HexCer 18:1;O2/25:0

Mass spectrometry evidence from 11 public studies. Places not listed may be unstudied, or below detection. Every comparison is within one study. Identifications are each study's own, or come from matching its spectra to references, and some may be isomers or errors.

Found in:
  basal ganglia (Mus musculus)  2 studies
  cerebellum (Mus musculus)  2 studies
  hypothalamus (Mus musculus)  2 studies
  medulla (Mus musculus)  2 studies
  midbrain (Mus musculus)  2 studies
  pons (Mus musculus)  2 studies
  thalamus (Mus musculus)  2 studies
  blood plasma (Homo sapiens)  1 study
  bone (Homo sapiens)  1 study
  superior frontal white matter (Homo sapiens)  1 study
  superior parietal white matter (Homo sapiens)  1 study
  A375 cells (Homo sapiens)  1 study
  hippocampus (Homo sapiens)  1 study
  MIA PaCa-2 cells (Homo sapiens)  1 study
  dorsolateral prefrontal cortex (Homo sapiens)  1 study
  brain (Mus musculus)  1 study
  eye (Mus musculus)  1 study
  cerebral cortex (Mus musculus)  1 study
  hippocampus (Mus musculus)  1 study
  olfactory bulb (Mus musculus)  1 study
  liver (Mus musculus)  1 study

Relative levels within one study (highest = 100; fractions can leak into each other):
  Mus musculus: medulla 100, pons 90, thalamus 67, cerebellum 56, down to olfactory bulb 15

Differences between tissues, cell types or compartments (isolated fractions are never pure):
  brain regions of 92-week-old wild-type C57BL/6N mice | cerebellum vs cerebral cortex | 1.8x higher (n=16)